# GTF3C5 – Uncharacterized protein in Gallus gallus

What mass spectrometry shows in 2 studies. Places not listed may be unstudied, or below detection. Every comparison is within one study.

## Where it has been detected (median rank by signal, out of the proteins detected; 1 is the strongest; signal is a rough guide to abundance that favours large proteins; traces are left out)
* bursa of Fabricius (Gallus gallus with Reticuloendotheliosis virus) [#3700 of 5600 (1 study)]

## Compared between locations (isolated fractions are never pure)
* Gallus gallus embryo cells; migrasomes (collagen) vs cell body: 1.4-fold lower (n=3)
* Gallus gallus embryo cells; migrasomes (trypsin) vs cell body: 1.7-fold lower (n=2)